Title: LOC_Os03g62370, Os03g0840200 protein in Oryza sativa [Q6AVR6]

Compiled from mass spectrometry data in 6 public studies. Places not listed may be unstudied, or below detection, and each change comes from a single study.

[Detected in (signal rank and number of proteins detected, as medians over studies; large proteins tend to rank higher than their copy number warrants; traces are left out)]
- leaf — no. 430 of 2900 (3 studies, 380 to 860)
- leaf (Oryza sativa with Magnaporthe oryzae) — no. 460 of 2300 (1 study)
- leaf (Oryza sativa with Schizotetranychus oryzae) — no. 280 of 510 (1 study)
- shoot (Oryza sativa with Rhizoctonia solani) — no. 1000 of 4300 (1 study)
- shoot — no. 1100 of 4300 (1 study)
- anther — no. 1000 of 2000 (1 study)

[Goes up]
- Schizotetranychus oryzae infestation vs control, in leaves of greenhouse-grown Oryza sativa cv. Nipponbare plants: 2.1x (n=3)